Proteome differences between human HLE hepatocellular carcinoma cells and immortalised PH5CH liver cells [1-321 of 2249]

HLE is a highly dedifferentiated hepatocellular carcinoma cell line that was poorly inhibited by interferon-beta in the source study. PH5CH cells are non-neoplastic human liver cells immortalised with SV40 large T antigen. Both were grown untreated in the same medium and analysed whole by label-free data-independent mass spectrometry. Differences reflect two unrelated cell lines, one malignant and one immortalised.

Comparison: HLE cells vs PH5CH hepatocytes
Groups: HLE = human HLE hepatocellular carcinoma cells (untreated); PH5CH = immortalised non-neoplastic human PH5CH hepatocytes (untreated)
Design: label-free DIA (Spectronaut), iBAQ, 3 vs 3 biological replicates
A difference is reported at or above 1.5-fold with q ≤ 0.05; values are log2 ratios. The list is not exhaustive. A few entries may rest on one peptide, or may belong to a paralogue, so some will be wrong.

Of 8074 proteins tested, 1113 were higher and 1136 lower in “HLE” than in “PH5CH”.

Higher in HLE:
gene name,protein,log2 ratio,same direction in
RTKN,Rhotekin,+8.7,3/3
APBB1IP,Amyloid beta A4 precursor protein-binding family B member 1-interacting protein,+6.8,3/3
PADI2,Protein-arginine deiminase type-2,+6.3,3/3
CAVIN3,Caveolae-associated protein 3,+6.1,3/3
ALDH1A1,Aldehyde dehydrogenase 1A1,+6.0,3/3
HOOK1,Protein Hook homolog 1,+6.0,3/3
SMOX,Spermine oxidase,+5.7,3/3
SMPD2,Sphingomyelin phosphodiesterase 2,+5.4,3/3
ALDH1L1,Cytosolic 10-formyltetrahydrofolate dehydrogenase,+5.4,2/2
PRKAR2B,cAMP-dependent protein kinase type II-beta regulatory subunit,+5.3,3/3
ADGRL2,Adhesion G protein-coupled receptor L2,+5.0,3/3
SERPINB5,Serpin B5,+5.0,3/3
LYST,Lysosomal-trafficking regulator,+5.0,3/3
SAGE1,Sarcoma antigen 1,+4.9,3/3
PREX1,"Phosphatidylinositol 3,4,5-trisphosphate-dependent Rac exchanger 1 protein",+4.8,3/3
KIT,Mast/stem cell growth factor receptor Kit,+4.8,3/3
HKDC1,Hexokinase HKDC1,+4.6,3/3
TNC,Tenascin,+4.6,3/3
L1RE1,LINE-1 retrotransposable element ORF1 protein,+4.6,3/3
LRRC8C,Volume-regulated anion channel subunit LRRC8C,+4.6,3/3
NIBAN1,Protein Niban 1,+4.5,3/3
KMT2B,Histone-lysine N-methyltransferase 2B,+4.5,3/3
CAMK4,Calcium/calmodulin-dependent protein kinase type IV,+4.4,3/3
ATG12,Ubiquitin-like protein ATG12,+4.3,3/3
INPP4B,Inositol polyphosphate 4-phosphatase type II,+4.3,3/3
CRYM,Ketimine reductase mu-crystallin,+4.3,3/3
SEC11C,Signal peptidase complex catalytic subunit SEC11C,+4.2,3/3
ERRFI1,ERBB receptor feedback inhibitor 1,+4.1,3/3
EML1,Echinoderm microtubule-associated protein-like 1,+4.1,3/3
PLAU,Urokinase-type plasminogen activator,+4.0,3/3
RAB39B,Ras-related protein Rab-39B,+4.0,3/3
STK26,Serine/threonine-protein kinase 26,+4.0,3/3
SALL4,Sal-like protein 4,+3.9,2/2
NEGR1,Neuronal growth regulator 1,+3.8,3/3
CRYBG1,Beta/gamma crystallin domain-containing protein 1,+3.8,3/3
FPGT,Fucose-1-phosphate guanylyltransferase,+3.8,3/3
LYSMD3,LysM and putative peptidoglycan-binding domain-containing protein 3,+3.8,2/2
PECR,Peroxisomal trans-2-enoyl-CoA reductase,+3.8,3/3
DYNLT3,Dynein light chain Tctex-type 3,+3.8,3/3
TRIM2,Tripartite motif-containing protein 2,+3.7,3/3
KLHL21,Kelch-like protein 21,+3.7,3/3
ELOVL7,Very long chain fatty acid elongase 7,+3.7,3/3
FNIP1,Folliculin-interacting protein 1,+3.6,2/2
SEMA3C,Semaphorin-3C,+3.6,3/3
IL18,Interleukin-18,+3.6,3/3
NMES1,Normal mucosa of esophagus-specific gene 1 protein,+3.6,3/3
MPP1,55 kDa erythrocyte membrane protein,+3.5,3/3
CD70,CD70 antigen,+3.5,3/3
ABTB2,Ankyrin repeat and BTB/POZ domain-containing protein 2,+3.5,2/2
HMGA2,High mobility group protein HMGI-C,+3.4,3/3
PTPN13,Tyrosine-protein phosphatase non-receptor type 13,+3.4,3/3
NGLY1,Peptide-N(4)-(N-acetyl-beta-glucosaminyl)asparagine amidase,+3.3,3/3
DOCK4,Dedicator of cytokinesis protein 4,+3.3,3/3
AFAP1L2,Actin filament-associated protein 1-like 2,+3.3,3/3
HOGA1,"4-hydroxy-2-oxoglutarate aldolase, mitochondrial",+3.2,3/3
MGST1,Microsomal glutathione S-transferase 1,+3.2,3/3
ZNF595,Zinc finger protein 595,+3.2,3/3
RNF123,E3 ubiquitin-protein ligase RNF123,+3.2,3/3
CNRIP1,CB1 cannabinoid receptor-interacting protein 1,+3.2,3/3
DENND5B,DENN domain-containing protein 5B,+3.1,3/3
KCNMA1,Calcium-activated potassium channel subunit alpha-1,+3.1,3/3
SGCB,Beta-sarcoglycan,+3.1,3/3
ALPK2,Alpha-protein kinase 2,+3.1,3/3
ARSL,Arylsulfatase L,+3.0,3/3
PLD1,Phospholipase D1,+3.0,3/3
WWC1,Protein KIBRA,+3.0,3/3
COL18A1,Collagen alpha-1(XVIII) chain,+3.0,3/3
HMOX1,Heme oxygenase 1,+3.0,3/3
DCLK2,Serine/threonine-protein kinase DCLK2,+3.0,3/3
CTNNBIP1,Beta-catenin-interacting protein 1,+2.9,2/2
NRG1,"Pro-neuregulin-1, membrane-bound isoform",+2.9,3/3
WNT5B,Protein Wnt-5b,+2.9,3/3
ATP9A,Probable phospholipid-transporting ATPase IIA,+2.9,2/2
ARHGAP26,Rho GTPase-activating protein 26,+2.9,3/3
RSPRY1,RING finger and SPRY domain-containing protein 1,+2.8,3/3
FBXO17,F-box only protein 17,+2.8,3/3
MAP9,Microtubule-associated protein 9,+2.8,3/3
CLU,Clusterin,+2.8,3/3
PUDP,Pseudouridine-5'-phosphatase,+2.8,3/3
BCL3,B-cell lymphoma 3 protein,+2.7,3/3

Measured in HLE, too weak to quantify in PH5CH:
gene,protein,replicates detected
GAGE13,G antigen 13,3/3
GTSF1,Gametocyte-specific factor 1,3/3
LIN28B,Protein lin-28 homolog B,3/3
DCAF4L2,DDB1- and CUL4-associated factor 4-like protein 2,3/3
PLBD1,Phospholipase B-like 1,3/3
MME,Neprilysin,3/3
CSDC2,Cold shock domain-containing protein C2,3/3
JAM3,Junctional adhesion molecule C,3/3
GAGE10,G antigen 10,3/3
RGS20,Regulator of G-protein signaling 20,3/3
HOXC8,Homeobox protein Hox-C8,3/3
TRPV2,Transient receptor potential cation channel subfamily V member 2,3/3
LAT2,Linker for activation of T-cells family member 2,3/3
NAP1L5,Nucleosome assembly protein 1-like 5,3/3
G6PC3,Glucose-6-phosphatase 3,3/3
SPP1,Osteopontin,3/3
PCDHB2,Protocadherin beta-2,3/3
GGACT,Gamma-glutamylaminecyclotransferase,3/3
DDO,D-aspartate oxidase,3/3
FGF1,Fibroblast growth factor 1,3/3
WASF3,Actin-binding protein WASF3,3/3
ADGRG1,Adhesion G-protein coupled receptor G1,3/3
MAGEA12,Melanoma-associated antigen 12,3/3
GSTA4,Glutathione S-transferase A4,3/3
DIAPH2,Protein diaphanous homolog 2,3/3
FGFR1,Fibroblast growth factor receptor 1,3/3
MAGEA3,Melanoma-associated antigen 3,3/3
ZSCAN18,Zinc finger and SCAN domain-containing protein 18,3/3
SDHAF3,"Succinate dehydrogenase assembly factor 3, mitochondrial",3/3
PASD1,Circadian clock protein PASD1,3/3
SORL1,Sortilin-related receptor,3/3
PPP1R3C,Protein phosphatase 1 regulatory subunit 3C,3/3
FBXL15,F-box/LRR-repeat protein 15,3/3
EPS8L3,Epidermal growth factor receptor kinase substrate 8-like protein 3,3/3
ACSM3,"Acyl-coenzyme A synthetase ACSM3, mitochondrial",3/3
SRSF12,Serine/arginine-rich splicing factor 12,3/3
PSD3,PH and SEC7 domain-containing protein 3,3/3
TRAF3IP2,E3 ubiquitin ligase TRAF3IP2,3/3
ZNF766,Zinc finger protein 766,3/3
NDUFAF8,NADH dehydrogenase [ubiquinone] 1 alpha subcomplex assembly factor 8,3/3
FBXL8,F-box/LRR-repeat protein 8,3/3
SLC11A2,Natural resistance-associated macrophage protein 2,3/3
ABCC2,ATP-binding cassette sub-family C member 2,3/3
PEMT,Phosphatidylethanolamine N-methyltransferase,3/3
PRKD1,Serine/threonine-protein kinase D1,3/3
LRCH2,Leucine-rich repeat and calponin homology domain-containing protein 2,3/3
AWAT1,Acyl-CoA wax alcohol acyltransferase 1,3/3
GBP2,Guanylate-binding protein 2,3/3
PRICKLE2,Prickle-like protein 2,3/3
ATG10,Ubiquitin-like-conjugating enzyme ATG10,3/3
GASK1B,Golgi-associated kinase 1B,3/3
SMUG1,Single-strand selective monofunctional uracil DNA glycosylase,3/3
CCDC8,Coiled-coil domain-containing protein 8,3/3
ZDHHC12,Palmitoyltransferase ZDHHC12,3/3
UGT8,2-hydroxyacylsphingosine 1-beta-galactosyltransferase,3/3
SLCO4C1,Solute carrier organic anion transporter family member 4C1,3/3
PLEKHM2,Pleckstrin homology domain-containing family M member 2,3/3
CCDC61,Centrosomal protein CCDC61,3/3
ALX1,ALX homeobox protein 1,3/3
ALG6,"Dolichyl pyrophosphate Man9GlcNAc2 alpha-1,3-glucosyltransferase",3/3
CHST7,Carbohydrate sulfotransferase 7,3/3
TBC1D8B,TBC1 domain family member 8B,3/3
TRIM9,E3 ubiquitin-protein ligase TRIM9,3/3
SOCS6,Suppressor of cytokine signaling 6,3/3
PADI3,Protein-arginine deiminase type-3,3/3
EBF3,Transcription factor COE3,3/3
FAM135A,Protein FAM135A,3/3
SERPINB7,Serpin B7,3/3
PCDHB3,Protocadherin beta-3,3/3
GTF2H2C,General transcription factor IIH subunit 2-like protein,3/3
DDR2,Discoidin domain-containing receptor 2,3/3
DUSP1,Dual specificity protein phosphatase 1,3/3
BBS4,BBSome complex member BBS4,3/3
HYLS1,Centriolar and ciliogenesis-associated protein HYLS1,3/3
PAM,Peptidyl-glycine alpha-amidating monooxygenase,3/3
APOBEC3G,DNA dC->dU-editing enzyme APOBEC-3G,3/3
DIXDC1,Dixin,3/3
ANKAR,Ankyrin and armadillo repeat-containing protein,3/3
FBXL4,F-box/LRR-repeat protein 4,3/3
ZNF446,Zinc finger protein 446,3/3

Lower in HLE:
gene,protein,log2 ratio,same direction in
MMP14,Matrix metalloproteinase-14,-10.0,2/2
AKR1B1,Aldo-keto reductase family 1 member B1,-9.3,3/3
SOX17,Transcription factor SOX-17,-9.1,2/2
ANXA8,Annexin A8,-9.0,3/3
CDKN2A,Cyclin-dependent kinase inhibitor 2A,-8.9,3/3
AGR2,Anterior gradient protein 2 homolog,-8.4,3/3
FAM107B,Protein FAM107B,-8.0,3/3
ZNF185,Zinc finger protein 185,-7.9,3/3
PTGFRN,Prostaglandin F2 receptor negative regulator,-7.8,2/2
PDLIM4,PDZ and LIM domain protein 4,-7.0,2/2
UNC13D,Protein unc-13 homolog D,-6.5,2/2
CDKN1A,Cyclin-dependent kinase inhibitor 1,-6.2,2/2
ABCB4,Phosphatidylcholine translocator ABCB4,-6.0,3/3
COL4A2,Collagen alpha-2(IV) chain,-5.9,2/2
ITGA11,Integrin alpha-11,-5.8,3/3
ANXA3,Annexin A3,-5.7,3/3
PRDX2,Peroxiredoxin-2,-5.7,3/3
SORBS2,Sorbin and SH3 domain-containing protein 2,-5.7,2/2
TRIP6,Thyroid receptor-interacting protein 6,-5.6,3/3
SULT1A1,Sulfotransferase 1A1,-5.5,3/3
NES,Nestin,-5.4,3/3
GPX7,Glutathione peroxidase 7,-5.4,2/2
LRRC8E,Volume-regulated anion channel subunit LRRC8E,-5.2,3/3
FADS2,Acyl-CoA 6-desaturase,-5.0,2/2
SDC1,Syndecan-1,-5.0,2/2
BGN,Biglycan,-4.9,2/2
KCTD12,BTB/POZ domain-containing protein KCTD12,-4.9,3/3
ABCB1,ATP-dependent translocase ABCB1,-4.8,3/3
SFRP1,Secreted frizzled-related protein 1,-4.8,2/2
SFN,14-3-3 protein sigma,-4.8,3/3
ENTR1,Endosome-associated-trafficking regulator 1,-4.8,3/3
LIMD2,LIM domain-containing protein 2,-4.7,2/2
FMNL1,Formin-like protein 1,-4.7,3/3
FAM83H,Protein FAM83H,-4.6,2/2
GFRA1,GDNF family receptor alpha-1,-4.6,2/2
ASPHD1,Aspartate beta-hydroxylase domain-containing protein 1,-4.6,2/2
SHROOM2,Protein Shroom2,-4.5,2/2
AMPH,Amphiphysin,-4.5,3/3
GPSM1,G-protein-signaling modulator 1,-4.5,3/3
APOBEC3B,DNA dC->dU-editing enzyme APOBEC-3B,-4.5,3/3
CYBA,Cytochrome b-245 light chain,-4.5,2/2
P3H3,Prolyl 3-hydroxylase 3,-4.4,3/3
ALPP,"Alkaline phosphatase, placental type",-4.4,2/2
CSPG4,Chondroitin sulfate proteoglycan 4,-4.3,3/3
RFX7,DNA-binding protein RFX7,-4.3,2/2
MCAM,Cell surface glycoprotein MUC18,-4.2,3/3
TANC1,Protein TANC1,-4.2,3/3
HNMT,Histamine N-methyltransferase,-4.2,2/2
MGST2,Microsomal glutathione S-transferase 2,-4.1,2/2
TUBA4A,Tubulin alpha-4A chain,-4.1,3/3
SLC44A2,Choline transporter-like protein 2,-4.0,3/3
HPSE,Heparanase,-4.0,2/2
PKP3,Plakophilin-3,-3.9,3/3
VAMP8,Vesicle-associated membrane protein 8,-3.9,3/3
C15orf39,Uncharacterized protein C15orf39,-3.9,3/3
EPS8L2,Epidermal growth factor receptor kinase substrate 8-like protein 2,-3.9,2/2
PODXL,Podocalyxin,-3.9,3/3
PRR36,Proline-rich protein 36,-3.8,2/2
CARS2,"Probable cysteine--tRNA ligase, mitochondrial",-3.8,3/3
FSTL1,Follistatin-related protein 1,-3.8,3/3
TP53,Cellular tumor antigen p53,-3.8,3/3
FN1,Fibronectin,-3.7,3/3
AP1G2,AP-1 complex subunit gamma-like 2,-3.7,2/2
BDH2,Dehydrogenase/reductase SDR family member 6,-3.7,3/3
EPB41L1,Band 4.1-like protein 1,-3.7,3/3
IFI30,Gamma-interferon-inducible lysosomal thiol reductase,-3.7,2/2
ARHGEF26,Rho guanine nucleotide exchange factor 26,-3.6,3/3
MFSD9,Major facilitator superfamily domain-containing protein 9,-3.6,2/2
DDX3Y,ATP-dependent RNA helicase DDX3Y,-3.6,3/3
CKB,Creatine kinase B-type,-3.6,3/3
MARCKSL1,MARCKS-related protein,-3.6,3/3
THBS1,Thrombospondin-1,-3.6,3/3
AIFM2,Ferroptosis suppressor protein 1,-3.5,3/3
MTARC2,Mitochondrial amidoxime reducing component 2,-3.5,2/2
DNAJC6,Auxilin,-3.5,3/3
IL1RAP,Interleukin-1 receptor accessory protein,-3.5,2/2
PYCR1,"Pyrroline-5-carboxylate reductase 1, mitochondrial",-3.4,3/3
HIVEP1,Zinc finger protein 40,-3.4,2/2
RPL22L1,Ribosomal protein eL22-like,-3.4,3/3
AKR1B10,Aldo-keto reductase family 1 member B10,-3.4,3/3

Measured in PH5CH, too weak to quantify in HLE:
symbol,name,replicates detected
CTSZ,Cathepsin Z,3/3
IL18R1,Interleukin-18 receptor 1,3/3
LAD1,Ladinin-1,3/3
FKBP11,Peptidyl-prolyl cis-trans isomerase FKBP11,3/3
CRABP2,Cellular retinoic acid-binding protein 2,3/3
IMUP,Immortalization up-regulated protein,3/3
INA,Alpha-internexin,3/3
SLC43A3,Equilibrative nucleobase transporter 1,3/3
ZHX2,Zinc fingers and homeoboxes protein 2,3/3
DDX43,Probable ATP-dependent RNA helicase DDX43,3/3
RND3,Rho-related GTP-binding protein RhoE,3/3
CADM4,Cell adhesion molecule 4,3/3
WIPF1,WAS/WASL-interacting protein family member 1,3/3
FAM53C,Protein FAM53C,3/3
RBPMS2,RNA-binding protein with multiple splicing 2,3/3
HSPB6,Heat shock protein beta-6,3/3
NOL4L,Nucleolar protein 4-like,3/3
RAP1GAP2,Rap1 GTPase-activating protein 2,3/3
GREM1,Gremlin-1,3/3
PDE1C,"Dual specificity calcium/calmodulin-dependent 3',5'-cyclic nucleotide phosphodiesterase 1C",3/3
BST2,Bone marrow stromal antigen 2,3/3
SAV1,Protein salvador homolog 1,3/3
GPRC5C,G-protein coupled receptor family C group 5 member C,3/3
KLF5,Krueppel-like factor 5,3/3
HPDL,4-hydroxyphenylpyruvate dioxygenase-like protein,3/3
AIF1L,Allograft inflammatory factor 1-like,3/3
TSTD1,Thiosulfate:glutathione sulfurtransferase,3/3
CAMK1,Calcium/calmodulin-dependent protein kinase type 1,3/3
TPD52L1,Tumor protein D53,3/3
HID1,Protein HID1,3/3
TM7SF2,Delta(14)-sterol reductase TM7SF2,3/3
SETD4,SET domain-containing protein 4,3/3
GDF15,Growth/differentiation factor 15,3/3
PLXND1,Plexin-D1,3/3
FCHSD1,F-BAR and double SH3 domains protein 1,3/3
CRB2,Protein crumbs homolog 2,3/3
SRGN,Serglycin,3/3
ANXA8L1,Annexin A8-like protein 1,3/3
INAVA,Innate immunity activator protein,3/3
FABP1,"Fatty acid-binding protein, liver",3/3
TSPAN15,Tetraspanin-15,3/3
F3,Tissue factor,3/3
TMEM119,Transmembrane protein 119,3/3
MATN3,Matrilin-3,3/3
SERPINB2,Plasminogen activator inhibitor 2,3/3
REC8,Meiotic recombination protein REC8 homolog,3/3
GDF6,Growth/differentiation factor 6,3/3
MAP7,Ensconsin,3/3
KCNAB2,Voltage-gated potassium channel subunit beta-2,3/3
NRK,Nik-related protein kinase,3/3
DBNDD1,Dysbindin domain-containing protein 1,3/3
LBH,Protein LBH,3/3
FAM171A2,Protein FAM171A2,3/3
P4HTM,Transmembrane prolyl 4-hydroxylase,3/3
RNASET2,Ribonuclease T2,3/3
CYB5R2,NADH-cytochrome b5 reductase 2,3/3
DLG3,Disks large homolog 3,3/3
GPSM2,G-protein-signaling modulator 2,3/3
FBLN7,Fibulin-7,3/3
SV2A,Synaptic vesicle glycoprotein 2A,3/3
ST3GAL1,"CMP-N-acetylneuraminate-beta-galactosamide-alpha-2,3-sialyltransferase 1",3/3
CDCP1,CUB domain-containing protein 1,3/3
MEX3A,RNA-binding protein MEX3A,3/3
RHOD,Rho-related GTP-binding protein RhoD,3/3
SLC1A3,Excitatory amino acid transporter 1,3/3
WNK4,Serine/threonine-protein kinase WNK4,3/3
DOK1,Docking protein 1,3/3
PLPP2,Phospholipid phosphatase 2,3/3
COPZ2,Coatomer subunit zeta-2,3/3
GATA6,Transcription factor GATA-6,3/3
LENG9,Leukocyte receptor cluster member 9,3/3
GGT5,Glutathione hydrolase 5 proenzyme,3/3
S1PR3,Sphingosine 1-phosphate receptor 3,3/3
IFNGR1,Interferon gamma receptor 1,3/3
ZNF22,Zinc finger protein 22,3/3
SLC6A8,Sodium- and chloride-dependent creatine transporter 1,3/3
FOXL2,Forkhead box protein L2,3/3
LPAR1,Lysophosphatidic acid receptor 1,3/3
CA5B,"Carbonic anhydrase 5B, mitochondrial",3/3
FOXO1,Forkhead box protein O1,3/3
EFNB3,Ephrin-B3,3/3

The cell-cycle inhibitors p16 (CDKN2A) and p21 (CDKN1A) are much lower in HLE than in PH5CH. Cancer-testis antigens GAGE10, GAGE13 and SAGE1 are higher or found only in HLE. Biliary/progenitor-associated proteins such as SOX17 and annexins A3 and A8 are lower.